## rars Arginine--tRNA ligase, cytoplasmic in Danio rerio [F1QLT9]

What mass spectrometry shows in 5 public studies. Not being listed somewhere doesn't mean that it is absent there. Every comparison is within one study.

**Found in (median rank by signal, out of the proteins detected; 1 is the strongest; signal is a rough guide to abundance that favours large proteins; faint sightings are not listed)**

• atrium  rank 1200 of 5300 (1 study)
• ventricle  rank 1200 of 5000 (1 study)
• embryo  rank 1900 of 7700 (1 study)
• larval trunk  rank 1700 of 5700 (1 study)
• endothelial cells  rank 1200 of 2000 (1 study)

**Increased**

• eif2b3 knockout vs wild type, in deyolked whole zebrafish larvae: 1.4-fold (n=3)